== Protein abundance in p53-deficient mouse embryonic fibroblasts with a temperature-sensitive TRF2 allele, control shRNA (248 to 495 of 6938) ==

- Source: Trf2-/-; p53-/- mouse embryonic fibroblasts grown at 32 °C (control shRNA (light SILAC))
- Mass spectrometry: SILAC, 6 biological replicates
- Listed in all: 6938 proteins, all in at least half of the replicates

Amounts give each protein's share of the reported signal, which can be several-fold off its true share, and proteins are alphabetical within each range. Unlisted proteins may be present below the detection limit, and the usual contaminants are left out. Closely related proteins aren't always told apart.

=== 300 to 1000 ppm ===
- Abce1 ATP-binding cassette sub-family E member 1
- Acadvl Very long-chain specific acyl-CoA dehydrogenase, mitochondrial
- Acot9/Acot10 Acyl-coenzyme A thioesterase 9, mitochondrial
- Actbl2 Beta-actin-like protein 2
- Actg1 Actin, cytoplasmic 2
- Actr2 Actin-related protein 2
- Actr3 Actin-related protein 3
- Adss2 Adenylosuccinate synthetase isozyme 2
- Ahnak2 AHNAK nucleoprotein 2
- Aifm1 Apoptosis-inducing factor 1, mitochondrial
- Akap12 A-kinase anchor protein 12
- Akr1b1 Aldo-keto reductase family 1 member B1
- Aldh18a1 Delta-1-pyrroline-5-carboxylate synthase
- Anxa4 Annexin A4
- Ap2b1 AP-2 complex subunit beta
- Aprt Adenine phosphoribosyltransferase
- Arf1/Arf3 ADP-ribosylation factor 1
- Arpc1b Actin-related protein 2/3 complex subunit 1B
- Asns Asparagine synthetase [glutamine-hydrolyzing]
- Atp1a1 Sodium/potassium-transporting ATPase subunit alpha-1
- Atp2a2 Sarcoplasmic/endoplasmic reticulum calcium ATPase 2
- Atp5f1c ATP synthase F(1) complex subunit gamma, mitochondrial
- Atp5po ATP synthase peripheral stalk subunit OSCP, mitochondrial
- Atxn10 Ataxin-10
- Banf1 Barrier-to-autointegration factor
- Basp1 Brain acid soluble protein 1
- C1qbp Complement component 1 Q subcomponent-binding protein, mitochondrial
- Cacybp Calcyclin-binding protein
- Caprin1 Caprin-1
- Capzb F-actin-capping protein subunit beta
- Cd63 CD63 antigen
- Cdk1 Cyclin-dependent kinase 1
- Ckap5 Cytoskeleton-associated protein 5
- Cnn2 Calponin-2
- Col1a1 Collagen alpha-1(I) chain
- Copb1 Coatomer subunit beta
- Copb2 Coatomer subunit beta'
- Copg1 Coatomer subunit gamma-1
- Cstb Cystatin-B
- Ctnna1 Catenin alpha-1
- Ctps1 CTP synthase 1
- Cttn Src substrate cortactin
- Dars1 Aspartate--tRNA ligase, cytoplasmic
- Dbi Acyl-CoA-binding protein
- Ddx39a ATP-dependent RNA helicase DDX39A
- Dhx15 ATP-dependent RNA helicase DHX15
- Dnaja2 DnaJ homolog subfamily A member 2
- Dpp3 Dipeptidyl peptidase 3
- Dpysl2 Dihydropyrimidinase-related protein 2
- Dpysl3 Dihydropyrimidinase-like 3
- Eef1b Elongation factor 1-beta
- Eftud2 116 kDa U5 small nuclear ribonucleoprotein component
- Ehd1 EH domain-containing protein 1
- Eif2s1 Eukaryotic translation initiation factor 2 subunit 1
- Eif2s3x Eukaryotic translation initiation factor 2 subunit 3, X-linked
- Eif3b Eukaryotic translation initiation factor 3 subunit B
- Eif3c Eukaryotic translation initiation factor 3 subunit C
- Eif3d Eukaryotic translation initiation factor 3 subunit D
- Eif3e Eukaryotic translation initiation factor 3 subunit E
- Eif3l Eukaryotic translation initiation factor 3 subunit L
- Eif4b Eukaryotic translation initiation factor 4B
- Elavl1 ELAV-like protein 1
- Epb41l2 Band 4.1-like protein 2
- Etf1 Eukaryotic peptide chain release factor subunit 1
- Etfa Electron transfer flavoprotein subunit alpha, mitochondrial
- Ezr Ezrin
- Fkbp10 Peptidyl-prolyl cis-trans isomerase FKBP10
- Fkbp4 Peptidyl-prolyl cis-trans isomerase FKBP4
- Fus RNA-binding protein FUS
- G3bp1 Ras GTPase-activating protein-binding protein 1
- Ganab Neutral alpha-glucosidase AB
- Gart Trifunctional purine biosynthetic protein adenosine-3
- Gcn1 Stalled ribosome sensor GCN1
- Glg1 Golgi apparatus protein 1
- Gm49804 Small ribosomal subunit protein eS10
- Gnb1 Guanine nucleotide-binding protein G(I)/G(S)/G(T) subunit beta-1
- Gspt1 Eukaryotic peptide chain release factor GTP-binding subunit ERF3A
- Gsto1 Glutathione S-transferase omega-1
- Hadha Trifunctional enzyme subunit alpha, mitochondrial
- Hars1 Histidine--tRNA ligase, cytoplasmic
- Hdgf Hepatoma-derived growth factor
- Hdlbp Vigilin
- Hint1 Adenosine 5'-monophosphoramidase HINT1
- Hk1 Hexokinase-1
- Hmgb1 High mobility group protein B1
- Hnrnpc Heterogeneous nuclear ribonucleoproteins C1/C2
- Hnrnph1 Heterogeneous nuclear ribonucleoprotein H
- Hspa1b Heat shock 70 kDa protein 1B
- Hsph1 Heat shock protein 105 kDa
- Huwe1 E3 ubiquitin-protein ligase HUWE1
- Hyou1 Hypoxia up-regulated protein 1
- Iars1 Isoleucine--tRNA ligase, cytoplasmic
- Idh1 Isocitrate dehydrogenase [NADP] cytoplasmic
- Igf2bp3 Insulin-like growth factor 2 mRNA-binding protein 3
- Immt MICOS complex subunit Mic60
- Impdh2 Inosine-5'-monophosphate dehydrogenase 2
- Itgb1 Integrin beta-1
- Khsrp Far upstream element-binding protein 2
- Kif5b Kinesin-1 heavy chain
- Kpna2 Importin subunit alpha-1
- Lap3 Cytosol aminopeptidase
- Lars1 Leucine--tRNA ligase, cytoplasmic
- Lgals3 Galectin-3
- Lmnb1 Lamin-B1
- Lonp1 Lon protease homolog, mitochondrial
- Lrp1 Prolow-density lipoprotein receptor-related protein 1
- Lta4h Leukotriene A-4 hydrolase
- Maoa Amine oxidase [flavin-containing] A
- Map4 Microtubule-associated protein 4
- Mat2a S-adenosylmethionine synthase isoform type-2
- Matr3 Matrin-3
- Mcm3 DNA replication licensing factor MCM3
- Mcm5 DNA replication licensing factor MCM5
- Mcm6 DNA replication licensing factor MCM6
- Mcm7 DNA replication licensing factor MCM7
- Mdh1 Malate dehydrogenase, cytoplasmic
- Mif Macrophage migration inhibitory factor
- Mthfd1 C-1-tetrahydrofolate synthase, cytoplasmic
- Mthfd1l Monofunctional C1-tetrahydrofolate synthase, mitochondrial
- Myo1c Unconventional myosin-Ic
- Naa15 N-alpha-acetyltransferase 15, NatA auxiliary subunit
- Nap1l1 Nucleosome assembly protein 1-like 1
- Nars1 Asparagine--tRNA ligase, cytoplasmic
- Nono Non-POU domain-containing octamer-binding protein
- Nop56 Nucleolar protein 56
- Npepps Puromycin-sensitive aminopeptidase
- Nsfl1c NSFL1 cofactor p47
- Nup93 Nuclear pore complex protein Nup93
- Oat Ornithine aminotransferase, mitochondrial
- Ola1 Obg-like ATPase 1
- Pdcd6ip Programmed cell death 6-interacting protein
- Pdia4 Protein disulfide-isomerase A4
- Pdia6 Protein disulfide-isomerase A6
- Pfas Phosphoribosylformylglycinamidine synthase
- Phb2 Prohibitin-2
- Pls3 Plastin-3
- Ppp1ca Serine/threonine-protein phosphatase PP1-alpha catalytic subunit
- Ppp2ca Serine/threonine-protein phosphatase 2A catalytic subunit alpha isoform
- Prdx6 Peroxiredoxin-6
- Prmt1 Protein arginine N-methyltransferase 1
- Prpf19 Pre-mRNA-processing factor 19
- Psmc1 26S proteasome regulatory subunit 4
- Psmc3 26S proteasome regulatory subunit 6A
- Psmc5 26S proteasome regulatory subunit 8
- Psmc6 26S proteasome regulatory subunit 10B
- Psmd1 26S proteasome non-ATPase regulatory subunit 1
- Psmd11 26S proteasome non-ATPase regulatory subunit 11
- Psmd12 26S proteasome non-ATPase regulatory subunit 12
- Psmd13 26S proteasome non-ATPase regulatory subunit 13
- Psmd3 26S proteasome non-ATPase regulatory subunit 3
- Psmd5 26S proteasome non-ATPase regulatory subunit 5
- Psmd6 26S proteasome non-ATPase regulatory subunit 6
- Qars1 Glutamine--tRNA ligase
- Rab1a small monomeric GTPase
- Rab2a Ras-related protein Rab-2A
- Rab6a Ras-related protein Rab-6A
- Rab7a Ras-related protein Rab-7a
- Rac1 Ras-related C3 botulinum toxin substrate 1
- Ranbp1 Ran-specific GTPase-activating protein
- Ranbp2 E3 SUMO-protein ligase RanBP2
- Rbbp7 Histone-binding protein RBBP7
- Rbmxl1 RNA binding motif protein, X-linked-like-1
- Rcc2 Protein RCC2
- Rhoa Transforming protein RhoA
- Rpl10/Rpl10l Large ribosomal subunit protein uL16
- Rpl11 Large ribosomal subunit protein uL5
- Rpl13a Large ribosomal subunit protein uL13
- Rpl14 Large ribosomal subunit protein eL14
- Rpl15 Large ribosomal subunit protein eL15
- Rpl18a Large ribosomal subunit protein eL20
- Rpl19 Large ribosomal subunit protein eL19
- Rpl23a Large ribosomal subunit protein uL23
- Rpl26 Large ribosomal subunit protein uL24
- Rpl27 Large ribosomal subunit protein eL27
- Rpl27a Large ribosomal subunit protein uL15
- Rpl28 Large ribosomal subunit protein eL28
- Rpl31 Large ribosomal subunit protein eL31
- Rpl32 Large ribosomal subunit protein eL32
- Rpl34 Large ribosomal subunit protein eL34
- Rpl8 Large ribosomal subunit protein uL2
- Rpl9 Large ribosomal subunit protein uL6
- Rplp1 Large ribosomal subunit protein P1
- Rpn1 Dolichyl-diphosphooligosaccharide--protein glycosyltransferase subunit 1
- Rpn2 Dolichyl-diphosphooligosaccharide--protein glycosyltransferase subunit 2
- Rps12 Small ribosomal subunit protein eS12
- Rps14 Small ribosomal subunit protein uS11
- Rps15a Small ribosomal subunit protein uS8
- Rps17 Small ribosomal subunit protein eS17
- Rps20 Small ribosomal subunit protein uS10
- Rps21 Small ribosomal subunit protein eS21
- Rps23 Small ribosomal subunit protein uS12
- Rps24 Small ribosomal subunit protein eS24
- Rps25 Small ribosomal subunit protein eS25
- Rps27 Small ribosomal subunit protein eS27
- Rps28 Small ribosomal subunit protein eS28
- Rps6 Small ribosomal subunit protein eS6
- Rps7 Small ribosomal subunit protein eS7
- Rtcb RNA-splicing ligase RtcB homolog
- Rtn4 Reticulon-4
- Ruvbl1 RuvB-like 1
- Ruvbl2 RuvB-like 2
- Sars1 Serine--tRNA ligase, cytoplasmic
- Sec31a Protein transport protein Sec31A
- Septin11 Septin-11
- Septin2 Septin-2
- Septin7 Septin
- Septin9 Septin-9
- Set Protein SET
- Sf3b1 Splicing factor 3B subunit 1
- Sf3b3 Splicing factor 3B subunit 3
- Slc3a2 Amino acid transporter heavy chain SLC3A2
- Srrm2 Serine/arginine repetitive matrix protein 2
- Srsf1 Serine/arginine-rich splicing factor 1
- Srsf2 Serine/arginine-rich splicing factor 2
- Srsf3 Serine/arginine-rich splicing factor 3
- Ssb Lupus La protein homolog
- St13 Hsc70-interacting protein
- Strap Serine-threonine kinase receptor-associated protein
- Taldo1 Transaldolase
- Tardbp TAR DNA-binding protein 43
- Tars1 Threonine--tRNA ligase 1, cytoplasmic
- Thop1 Thimet oligopeptidase
- Tmpo Lamina-associated polypeptide 2, isoforms alpha/zeta
- Tnpo1 Transportin-1
- Top2a DNA topoisomerase 2-alpha
- Tpm2 Tropomyosin beta chain
- Tpp2 Tripeptidyl-peptidase 2
- Tpr Nucleoprotein TPR
- Trim28 Transcription intermediary factor 1-beta
- Tubb6 Tubulin beta-6 chain
- Txndc5 Thioredoxin domain-containing protein 5
- Txnl1 Thioredoxin-like protein 1
- Txnrd1 Thioredoxin reductase 1, cytoplasmic
- U2af2 Splicing factor U2AF 65 kDa subunit
- Uap1l1 UDP-N-acetylhexosamine pyrophosphorylase-like protein 1
- Ubr4 E3 ubiquitin-protein ligase UBR4
- Upf1 Regulator of nonsense transcripts 1
- Usp14 Ubiquitin carboxyl-terminal hydrolase 14
- Utrn Utrophin
- Vat1 Synaptic vesicle membrane protein VAT-1 homolog
- Vdac2 Non-selective voltage-gated ion channel VDAC2
- Vdac3 Non-selective voltage-gated ion channel VDAC3
- Vps35 Vacuolar protein sorting-associated protein 35
- Xpo1 Exportin-1
- Ybx1 Y-box-binding protein 1
- Ywhab 14-3-3 protein beta/alpha
- Ywhah 14-3-3 protein eta
- Ywhaq 14-3-3 protein theta